# Homo sapiens WAS protein family homolog 2 (WASH2P)

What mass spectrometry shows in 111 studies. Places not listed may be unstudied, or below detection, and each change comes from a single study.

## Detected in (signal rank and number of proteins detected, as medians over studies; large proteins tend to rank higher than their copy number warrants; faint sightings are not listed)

mesangial cells — #1500 of 6800 (1 study)
bone marrow mesenchymal stem cells — #1300 of 4000 (1 study)
HFFF-TERT fibroblasts — #1700 of 6900 (2 studies, 1700 to 1800)
THP-1 macrophages (Homo sapiens with Vaccinia virus) — #1800 of 7200 (1 study)
HFFF-TERT fibroblasts (Homo sapiens with Vaccinia virus) — #1800 of 6900 (2 studies)
fibroblasts — #1800 of 7000 (2 studies, 1700 to 1900)
MCF7 and T47D cells — #1900 of 7400 (1 study)
fibroblasts (Homo sapiens with Murine respirovirus) — #1900 of 7300 (1 study)
renal proximal tubular epithelial cells (Homo sapiens with BK polyomavirus) — #2000 of 7500 (1 study)
renal proximal tubular epithelial cells — #2000 of 7500 (1 study)
urothelial cells (Homo sapiens with BK polyomavirus) — #2100 of 7500 (1 study)
cartilage chondrocytes — #1400 of 3100 (1 study)
urothelial cells — #2100 of 7500 (1 study)
THP-1 macrophages — #1800 of 4900 (3 studies, 1500 to 3100)
breast tumor — #2100 of 6700 (1 study)
SK-BR-3 cells — #2000 of 5600 (1 study)
K029A cells — #2200 of 6600 (1 study)
hESC-derived organoids — #2300 of 7200 (1 study)
iPSC-derived microglia — #2200 of 6500 (1 study)
iPSC-derived astrocytes (Homo sapiens with JC polyomavirus) — #2500 of 7600 (1 study)
MEL202 R625G-DEG cells — #2500 of 7900 (1 study)
SEM cells — #2600 of 8100 (1 study)
HFFF-TERT fibroblasts (Homo sapiens with Human betaherpesvirus 5) — #2400 of 7000 (2 studies, 1900 to 2900)
induced neurons — #2600 of 7800 (2 studies, 2000 to 3200)
pancreatic cancer cells — #1900 of 4000 (1 study)
melanoma — #2600 of 7300 (1 study)
low-grade serous ovarian carcinoma cell lines — #2200 of 5500 (1 study)
fibroblasts (Homo sapiens with human cytomegalovirus) — #2400 of 6600 (1 study)
cancer-associated fibroblasts — #2500 of 6700 (2 studies, 2000 to 2900)
SUM159PT cells — #2400 of 6400 (2 studies, 1700 to 3200)
MDA-MB-231-LM2 cells — #2300 of 5600 (1 study)
hTERT RPE-1 cells — #2600 of 7100 (1 study)
luminal progenitor cells — #2300 of 5800 (1 study)
pancreatic neuroendocrine neoplasm — #2600 of 7000 (1 study)
fibroblasts (Homo sapiens with Human betaherpesvirus 5) — #2500 of 6900 (1 study)
synovial fibroblasts — #1400 of 2200 (1 study)
coronary artery smooth muscle cells — #1900 of 3800 (1 study)
dermal microvascular endothelial cells — #2500 of 6500 (1 study)
ovarian clear cell carcinoma cells — #2500 of 6100 (1 study)
iPSC-derived macrophages — #3100 of 9100 (1 study)
lung — #3000 of 8800 (1 study)
KCNR cells — #3000 of 8700 (1 study)
Ewing sarcoma xenograft tumors (Homo sapiens with Mus musculus) — #2400 of 5600 (1 study)
ABC-1 cells — #1900 of 3300 (1 study)
Kasumi-1 cells — #2100 of 4200 (1 study)
THP-1 cells — #2500 of 5900 (3 studies, 2400 to 2600)
pericytes (Homo sapiens with Severe acute respiratory syndrome coronavirus 2) — #2700 of 6500 (1 study)
pericytes (Homo sapiens with Human immunodeficiency virus 1 with Severe acute respiratory syndrome coronavirus 2) — #2700 of 6500 (1 study)
SH-SY5Y cells — #3200 of 9400 (3 studies, 1500 to 3400)
BT-474 cells — #2400 of 5200 (2 studies, 2000 to 2900)
mesenchymal stem cells — #2800 of 6800 (1 study)
olfactory neuroepithelial cells — #1800 of 2900 (1 study)
breast — #2600 of 5900 (1 study)
prefrontal cortex — #3200 of 8500 (1 study)
white matter — #2900 of 6900 (1 study)
HFFF-TERT fibroblasts (Homo sapiens with human cytomegalovirus) — #2600 of 5800 (1 study)
tumor — #2800 of 6200 (1 study)
cultured breast cell line — #3000 of 6900 (1 study)
MAST109 cells — #3300 of 8700 (1 study)
MDA-MB-468 cells — #2900 of 6700 (3 studies, 2600 to 7500)
HCCLM3 cells — #2800 of 5800 (1 study)
hippocampus — #2300 of 4100 (2 studies, 1900 to 2800)
T47D cells — #2700 of 5600 (3 studies, 1500 to 3300)
differentiated neural progenitor cells — #2800 of 5900 (1 study)
Mast97 cells — #3400 of 8700 (1 study)
T-ALL cells — #3200 of 7500 (1 study)
exocrine pancreas parenchyma — #2800 of 5900 (1 study)
pleura — #2700 of 5500 (1 study)
PSN1 cells — #3500 of 8900 (1 study)
RKO cells — #3200 of 7300 (1 study)
HPAF-II cells — #2600 of 4900 (1 study)
monocytes — #2000 of 3000 (1 study)
ARPE-19 cells — #3000 of 6600 (2 studies, 2600 to 3500)
colorectal cancer organoids — #3000 of 6200 (1 study)
kidney — #2400 of 3900 (1 study)
spleen — #2200 of 3200 (1 study)
SW620 cells — #3500 of 7900 (1 study)
MOLT-4 cells — #2800 of 5000 (1 study)
pericytes — #3200 of 6500 (1 study)
RERF-LC-KJ cells — #2300 of 3300 (1 study)
BT-549 cells — #3300 of 7000 (3 studies, 2500 to 3500)
U937 cells — #3300 of 6800 (2 studies)
esophagus — #3100 of 6000 (1 study)
A549 cells (Homo sapiens with Influenza A virus) — #3800 of 8600 (1 study)
astrocytes (Homo sapiens with Severe acute respiratory syndrome coronavirus 2) — #3100 of 5600 (1 study)
pancreatic stroma — #3000 of 5300 (1 study)
craniopharyngioma — #3000 of 5300 (1 study)
Huh7 cells (Homo sapiens with SARS coronavirus) — #3300 of 6500 (1 study)
MDA-MB-231 cells — #3200 of 5900 (7 studies, 2200 to 3600)
HPNE cells — #2900 of 4900 (1 study)
astrocytes (Homo sapiens with Human immunodeficiency virus 1 with Severe acute respiratory syndrome coronavirus 2) — #3200 of 5600 (1 study)
astrocytes — #3200 of 5600 (1 study)
Huh7 cells (Homo sapiens with MERS coronavirus) — #3500 of 6900 (1 study)
MCF7 cells — #3600 of 6900 (5 studies, 1600 to 4000)
SW480 cells — #3900 of 7900 (1 study)
HT-1080 cells — #4100 of 8900 (1 study)
ovarian carcinoma — #2900 of 4400 (1 study)
OECM-1 cells — #3600 of 6700 (1 study)
proximal tubular epithelial cells — #3500 of 6400 (1 study)
U1 cells (Homo sapiens with Human immunodeficiency virus 1) — #3600 of 6400 (1 study)
LM2 cells — #3900 of 7400 (1 study)
Calu-3 cells (Homo sapiens with Severe acute respiratory syndrome coronavirus 2) — #3900 of 7400 (2 studies, 3500 to 4400)
Burkitt lymphoma tumor — #3200 of 4900 (1 study)
MIA PaCa-2 cells — #3300 of 4900 (1 study)
Caco-2 cells — #4100 of 7400 (1 study)
cancer cell lines — #3900 of 6600 (1 study)
1BR3-hTERT cells — #4200 of 7400 (1 study)
Caco-2 cells (Homo sapiens with Severe acute respiratory syndrome coronavirus 2) — #4200 of 7400 (1 study)
NB1 cells — #4100 of 6700 (1 study)
HaCaT cells — #3900 of 5800 (1 study)
293T cells — #4500 of 7600 (1 study)
293T cells (Homo sapiens with Severe acute respiratory syndrome coronavirus 2) — #4500 of 7600 (1 study)
HaCaT cells (Homo sapiens with Human alphaherpesvirus 1) — #4000 of 5800 (1 study)
1321N1 cells — #5500 of 11000 (1 study)
HCT116 cells — #4700 of 7800 (3 studies, 3300 to 7600)
GSC456 glioblastoma stem cells — #4500 of 7000 (1 study)
SNU-C5 cells — #4800 of 8000 (1 study)
SNU-C5 cells (Homo sapiens with Escherichia coli) — #5200 of 9100 (1 study)
iPSC-derived neural cells — #5000 of 8300 (1 study)
BT-20 cells — #5000 of 8100 (1 study)
Calu-3 cells — #4800 of 7400 (1 study)
hippocampal graft (Homo sapiens with Mus musculus) — #4900 of 7600 (1 study)
Huh7 cells (Homo sapiens with Severe acute respiratory syndrome coronavirus 2) — #5000 of 7600 (1 study)
Huh7 cells — #5000 of 7600 (3 studies, 3200 to 7000)
iPSC-derived neuronal cells — #5200 of 7600 (1 study)
LS180 cells — #7100 of 11000 (1 study)
HEK293 cells — #7400 of 11000 (1 study)

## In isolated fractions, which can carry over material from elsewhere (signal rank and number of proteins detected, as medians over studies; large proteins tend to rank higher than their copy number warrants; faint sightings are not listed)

fibroblasts, organelles — #1600 of 6700 (1 study)
fibroblasts, organelles (Homo sapiens with Murine respirovirus) — #1600 of 6700 (1 study)

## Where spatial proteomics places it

cytosol — SGBS adipocytes, A549 cells

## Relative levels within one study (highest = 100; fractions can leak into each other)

RPE1 cells 100, U2OS cells 93, HEK293T cells 62, HCT116 cells 38

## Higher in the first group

SARS-CoV-2 infection (24 h) vs mock — human Calu-3 cells — 1.5x (n=3)
day 2 vs day 0 of neuronal differentiation — H9 human embryonic stem cells differentiating into induced neurons by NGN2 induction — 1.5x (n=2)
day 4 vs day 0 of neuronal differentiation — H9 human embryonic stem cells differentiating into induced neurons by NGN2 induction — 1.7x (n=2)
day 6 vs day 0 of neuronal differentiation — H9 human embryonic stem cells differentiating into induced neurons by NGN2 induction — 1.6x (n=2)
day 8 vs day 0 of neuronal differentiation — H9 human embryonic stem cells differentiating into induced neurons by NGN2 induction — 1.7x (n=2); this study has 2 more such comparisons
TGF-β1 (10 days) vs untreated — human MCF10A cells — 1.4x (n=2)
day 3 vs day 0 of neuronal induction, 2D culture — human ReNcell neural stem cells differentiated into neurons — 1.4x (n=2)
day 8 vs day 0 of neuronal induction, 2D culture — human ReNcell neural stem cells differentiated into neurons — 1.6x (n=2)
day 18 vs day 0 of neuronal induction, 2D culture — human ReNcell neural stem cells differentiated into neurons — 1.5x (n=2)

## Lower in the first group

EBV infection (2 days) vs uninfected — primary B cells isolated from human peripheral blood and cultured — 1.4x (n=3)
EBV infection (4 days) vs uninfected — primary B cells isolated from human peripheral blood and cultured — 1.4x (n=3)
EBV infection (7 days) vs uninfected — primary B cells isolated from human peripheral blood and cultured — 1.4x (n=3)
EBV infection (14 days) vs uninfected — primary B cells isolated from human peripheral blood and cultured — 1.3x (n=3)
EBV infection (28 days) vs uninfected — primary B cells isolated from human peripheral blood and cultured — 1.5x (n=3)

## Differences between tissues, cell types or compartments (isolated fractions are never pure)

cancer-associated fibroblasts vs cancer cell lines — Homo sapiens — 1.9x higher (n=3)